== Gallus gallus RAC1 (Ras-related C3 botulinum toxin substrate 1) ==

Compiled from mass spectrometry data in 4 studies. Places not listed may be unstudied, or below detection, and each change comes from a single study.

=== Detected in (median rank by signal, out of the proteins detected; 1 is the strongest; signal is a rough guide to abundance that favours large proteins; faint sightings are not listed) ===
* DT40 cells: #300 of 4100 (1 study)
* liver: #460 of 5300 (1 study)
* embryonic fibroblasts: #680 of 2300 (1 study)
* brain: #1200 of 6300 (1 study)

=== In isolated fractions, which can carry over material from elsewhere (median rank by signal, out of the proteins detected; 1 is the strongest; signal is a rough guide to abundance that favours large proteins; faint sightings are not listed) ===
* DT40 cells, chromatin: #680 of 5700 (1 study)